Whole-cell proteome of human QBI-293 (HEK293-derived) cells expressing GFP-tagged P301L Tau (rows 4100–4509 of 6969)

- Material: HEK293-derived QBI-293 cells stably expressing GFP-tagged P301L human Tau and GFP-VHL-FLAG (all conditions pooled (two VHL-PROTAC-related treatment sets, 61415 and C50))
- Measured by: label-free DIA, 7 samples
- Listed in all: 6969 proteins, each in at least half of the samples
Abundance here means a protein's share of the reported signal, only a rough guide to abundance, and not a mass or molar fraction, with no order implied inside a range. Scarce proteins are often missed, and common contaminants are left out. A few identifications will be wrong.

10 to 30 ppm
gene,accession
AASS,Q9UDR5
ABCC4,O15439
ABHD14B,Q96IU4
ABHD16A,O95870
ABR,Q12979
ACAP2,Q15057
ACBD6,Q9BR61
ACOT8,O14734
ACSF2,Q96CM8
ADAT3,Q96EY9
AGK,Q53H12
AGRN,O00468
AGTPBP1,Q9UPW5
AIDA,Q96BJ3
AKT1,P31749
ALAS1,P13196
ALG11,Q2TAA5
ALG13,Q9NP73
ALKBH3,Q96Q83
AMFR,Q9UKV5
ANAPC4,Q9UJX5
ANKMY2,Q8IV38
ANKS1A,Q92625
ANKZF1,Q9H8Y5
APBA3,O96018
APP,P05067
ARFIP2,P53365
ARHGAP5,Q13017
ARID3B,Q8IVW6
ARIH2,O95376
ARSA,P15289
ATP13A3,Q9H7F0
ATXN7L3B,Q96GX2
AURKAIP1,Q9NWT8
B3GALT6,Q96L58
BBX,Q8WY36
BCL2L12,Q9HB09
BCR,P11274
BIN3,Q9NQY0
BIRC2,Q13490
BLM,P54132
BLOC1S3,Q6QNY0
BOD1,Q96IK1
BOD1L1,Q8NFC6
BORCS7,Q96B45
BPIFB1,Q8TDL5
BRD8,Q9H0E9
BRD9,Q9H8M2
BRI3BP,Q8WY22
BROX,Q5VW32
BST2,Q10589
BTN2A1,Q7KYR7
C15orf40,Q8WUR7
C1orf122,Q6ZSJ8
C7orf25,Q9BPX7
CAB39,Q9Y376
CAMK2G,Q13555
CAMKK1,Q8N5S9
CAMSAP1,Q5T5Y3
CAMSAP3,Q9P1Y5
CAP2,P40123
CBLB,Q13191
CCDC134,Q9H6E4
CCDC14,Q49A88
CCDC8,Q9H0W5
CCDC9,Q9Y3X0
CCDC93,Q567U6
CCNB2,O95067
CCNH,P51946
CCZ1B/CCZ1,P86790
CDC16,Q13042
CDC27,P30260
CDC42BPA,Q5VT25
CDC42EP1,Q00587
CDIPT,O14735
CENPX,A8MT69
CEP97,Q8IW35
CETN2,P41208
CFAP97,Q9P2B7
CHD3,Q12873
CIAO2A,Q9H5X1
CISD1,Q9NZ45
CIT,O14578
CMC1,Q7Z7K0
CNOT8,Q9UFF9
COG3,Q96JB2
COG4,Q9H9E3
COL6A1,P12109
COMMD4,Q9H0A8
CPPED1,Q9BRF8
CRBN,Q96SW2
CRELD2,Q6UXH1
CRIP2,P52943
CRYZL1,O95825
CSNK1D/CSNK1E,P48730
CTNNAL1,Q9UBT7
CTU2,Q2VPK5
DBT,P11182
DDX28,Q9NUL7
DDX59,Q5T1V6
DECR2,Q9NUI1
DIAPH2,O60879
DIS3L,Q8TF46
DNM3,Q9UQ16
DNTTIP1,Q9H147
DOCK9,Q9BZ29
DPH2,Q9BQC3
DPH7,Q9BTV6
DTNB/DTNA,O60941
DTX3L,Q8TDB6
DUSP9,Q99956
DYNLT1,P63172
EAPP,Q56P03
ECE1,P42892
EHD3,Q9NZN3
EIF4EBP1,Q13541
EMC10,Q5UCC4
EMC4,Q5J8M3
EML1,O00423
EML2,O95834
ENPP1,P22413
EPN1,Q9Y6I3
EPS15,P42566
ERCC4,Q92889
ERCC6L,Q2NKX8
EXOC6,Q8TAG9
EXOC6B,Q9Y2D4
FAM111B,Q6SJ93
FAM118B,Q9BPY3
FANCD2,Q9BXW9
FBXL18,Q96ME1
FBXO30,Q8TB52
FER,P16591
FN1,P02751
FN3KRP,Q9HA64
FNBP1,Q96RU3
FNBP1L,Q5T0N5
FNTB,P49356
FOCAD,Q5VW36
FOXRED2,Q8IWF2
FPGS,Q05932
FUCA2,Q9BTY2
FYTTD1,Q96QD9
GAL,P22466
GALT,P07902
GEMIN6,Q8WXD5
GFER,P55789
GGA2,Q9UJY4
GGCX,P38435
GK,P32189
GNL3L,Q9NVN8
GOSR2,O14653
GPATCH4,Q5T3I0
GPATCH8,Q9UKJ3
GTF2H2/GTF2H2C,Q13888
GTPBP10,A4D1E9
HAUS1,Q96CS2
HAUS6,Q7Z4H7
HAUS7,Q99871
HCCS,P53701
HDAC3,O15379
HEATR5B,Q9P2D3
HELZ,P42694
HIF1AN,Q9NWT6
HIGD2A,Q9BW72
HIP1R,O75146
HMGCL,P35914
HOOK1,Q9UJC3
HS2ST1,Q7LGA3
HSD17B7,P56937
HSD17B8,Q92506
HSPA12A,O43301
HTT,P42858
HYI,Q5T013
ICE1,Q9Y2F5
IFRD2,Q12894
IFT172,Q9UG01
IGF1R,P08069
IKBKG,Q9Y6K9
INPP4A,Q96PE3
INTS12,Q96CB8
INTS14,Q96SY0
IQCB1,Q15051
KAT2A,Q92830
KAT6A,Q92794
KIF15,Q9NS87
KIF20A,O95235
KIF23,Q02241
LAMB1,P07942
LATS1,O95835
LCMT1,Q9UIC8
LHPP,Q9H008
LMCD1,Q9NZU5
LMF2,Q9BU23
LPCAT3,Q6P1A2
LRCH3,Q96II8
LTN1,O94822
LYRM4,Q9HD34
LYSMD1,Q96S90
LZTS2,Q9BRK4
MAEA,Q7L5Y9
MAP1A,P78559
MAP7D3,Q8IWC1
MAPK8,P45983
MARK2,Q7KZI7
MAX,P61244
MECP2,P51608
MED22,Q15528
MED6,O75586
METTL16,Q86W50
METTL5,Q9NRN9
MGA,Q8IWI9
MGAT1,P26572
MGST1,P10620
MID1,O15344
MIF4GD,A9UHW6
MINPP1,Q9UNW1
MOCS2,O96007
MOCS3,O95396
MRPL55,Q7Z7F7
MRTFB,Q9ULH7
MTERF4,Q7Z6M4
MTFP1,Q9UDX5
MTFR1L,Q9H019
MTHFS,P49914
MTRR,Q9UBK8
MVK,Q03426
MYO1E,Q12965
MZT2B,Q6NZ67
NAA16,Q6N069
NADSYN1,Q6IA69
NCOR2,Q9Y618
NDUFB3,O43676
NF2,P35240
NFATC1,O95644
NFATC2IP,Q8NCF5
NHERF2,Q15599
NOTCH1,P46531
NPNT,Q6UXI9
NSMCE1,Q8WV22
NTAN1,Q96AB6
NUDCD3,Q8IVD9
NUDT1,P36639
NUDT12,Q9BQG2
NUDT2,P50583
NUDT9,Q9BW91
NUF2,Q9BZD4
NUMBL,Q9Y6R0
ODR4,Q5SWX8
OSBPL6,Q9BZF3
OSTF1,Q92882
PAK1IP1,Q9NWT1
PALS1,Q8N3R9
PBXIP1,Q96AQ6
PCDH9,Q9HC56
PDK2,Q15119
PECR,Q9BY49
PEX11B,O96011
PEX5,P50542
PFKFB2,O60825
PGGT1B,P53609
PHACTR4,Q8IZ21
PHAX,Q9H814
PHF14,O94880
PHF2,O75151
PIP4P1,Q86T03
PLEKHF2,Q9H8W4
PLK1,P53350
PMF1,Q6P1K2
PNISR,Q8TF01
PNPLA6,Q8IY17
PODXL2,Q9NZ53
POGLUT2,Q6UW63
POLB,P06746
POLE4,Q9NR33
POLG,P54098
POLR1F,Q3B726
POLR3B,Q9NW08
PPP1R11,O60927
PPP1R2,P41236
PPP3CB,P16298
PPP4R3A,Q6IN85
PRORP,O15091
PTGR1,Q14914
PTGR3,Q8N4Q0
PTPN12,Q05209
PTPN2,P17706
PTPN9,P43378
PTPRA,P18433
PYGO2,Q9BRQ0
QRICH1,Q2TAL8
RABGAP1,Q9Y3P9
RABGEF1,Q9UJ41
RABGGTB,P53611
RAD51,Q06609
RAD51C,O43502
RAI14,Q9P0K7
REEP2,Q9BRK0
REEP4,Q9H6H4
REL,Q04864
RINT1,Q6NUQ1
RIPK1,Q13546
RMI2,Q96E14
RNF25,Q96BH1
RPAP1,Q9BWH6
RPL26L1,Q9UNX3
RSBN1,Q5VWQ0
RXRA,P19793
SACS,Q9NZJ4
SAP30,O75446
SARM1,Q6SZW1
SEC14L1,Q92503
SEC61A2,Q9H9S3
SELENBP1,Q13228
SETDB1,Q15047
SIRT5,Q9NXA8
SLC1A3,P43003
SLC25A12,O75746
SLC25A15,Q9Y619
SMARCD1,Q96GM5
SMG7,Q92540
SNF8,Q96H20
SNX30,Q5VWJ9
SORT1,Q99523
SPARC,P09486
SPINDOC,Q9BUA3
SPON1,Q9HCB6
SPTBN2,O15020
STAT2,P52630
STK11IP,Q8N1F8
STK3,Q13188
STK39,Q9UEW8
STX17,P56962
STX4,Q12846
SVIL,O95425
SYF2,O95926
SYK,P43405
SYNGR2,O43760
SYNRG,Q9UMZ2
TBC1D10B,Q4KMP7
TBC1D22A,Q8WUA7
TBK1,Q9UHD2
TCF20,Q9UGU0
TFAP4,Q01664
THBS1,P07996
TIMM10B,Q9Y5J6
TIPIN,Q9BVW5
TJAP1,Q5JTD0
TMED8,Q6PL24
TMEM177,Q53S58
TMEM192,Q8IY95
TMEM214,Q6NUQ4
TMEM230,Q96A57
TMSB15A/TMSB15B,P0CG34
TMUB1,Q9BVT8
TOP3B,O95985
TOPBP1,Q92547
TOR1AIP2,Q8NFQ8
TPBG,Q13641
TPD52L1,Q16890
TRAPPC2L,Q9UL33
TRAPPC8,Q9Y2L5
TRIM24,O15164
TRIM5,Q9C035
TRIP10,Q15642
TRNAU1AP,Q9NX07
TRNT1,Q96Q11
TSC22D2,O75157
TTC28,Q96AY4
TUBGCP3,Q96CW5
TUBGCP4,Q9UGJ1
TYSND1,Q2T9J0
UBAP1,Q9NZ09
UBE2A,P49459
UBE2E1/UBE2E2,P51965
UBE3A,Q05086
UCKL1,Q9NWZ5
UFM1,P61960
ULK3,Q6PHR2
UQCC4,Q4G0I0
URI1,O94763
USE1,Q9NZ43
USP25,Q9UHP3
USP3,Q9Y6I4
USP8,P40818
UXT,Q9UBK9
VCPIP1,Q96JH7
VIRMA,Q69YN4
VPS35L,Q7Z3J2
VPS37B,Q9H9H4
VRK2,Q86Y07
WASHC5,Q12768
WDR13,Q9H1Z4
WDR45B,Q5MNZ6
WDR55,Q9H6Y2
WNK2,Q9Y3S1
YEATS2,Q9ULM3
YIPF3,Q9GZM5
YIPF6,Q96EC8
YOD1,Q5VVQ6
ZBTB7A,O95365
ZC3HC1,Q86WB0
ZFP36L2,P47974
ZFP91,Q96JP5
ZMIZ1,Q9ULJ6
ZNF185,O15231
ZNF385A,Q96PM9
ZNF462,Q96JM2
ZNF813,Q6ZN06
ZWILCH,Q9H900